## CSPG4 Chondroitin sulfate proteoglycan 4, Sus scrofa

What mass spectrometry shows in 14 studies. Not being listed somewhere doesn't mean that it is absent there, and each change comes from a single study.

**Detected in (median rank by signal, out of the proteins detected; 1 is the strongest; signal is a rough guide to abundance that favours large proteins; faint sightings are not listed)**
artery | #540 of 2100 (1 study)
articular cartilage | #350 of 520 (1 study)
lung | #930 of 2800 (2 studies, 260 to 1600)
right atrium | #1300 of 5200 (1 study)
cerebrospinal fluid | #500 of 740 (1 study)
left atrium | #1400 of 5200 (1 study)
right ventricle | #1500 of 5000 (1 study)
left ventricle | #1500 of 5000 (1 study)
breast | #960 of 2200 (1 study)
lung | #1900 of 6100 (1 study)
lung lower lobe | #1600 of 3200 (1 study)
fermented sausage (Sus scrofa with Lactococcus lactis) | #1300 of 1900 (1 study)
lung upper lobe | #1600 of 2900 (1 study)
longissimus dorsi muscle | #2100 of 5100 (1 study)
endometrium | #2400 of 5100 (1 study)
granulosa cells | #2000 of 3100 (1 study)
pancreas | #4200 of 6000 (1 study)
pancreatic ductal organoids | #5300 of 8300 (1 study)

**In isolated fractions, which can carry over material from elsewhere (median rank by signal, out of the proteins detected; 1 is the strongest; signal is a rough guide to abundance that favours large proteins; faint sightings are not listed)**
artery, decellularized extracellular matrix | #670 of 2400 (1 study)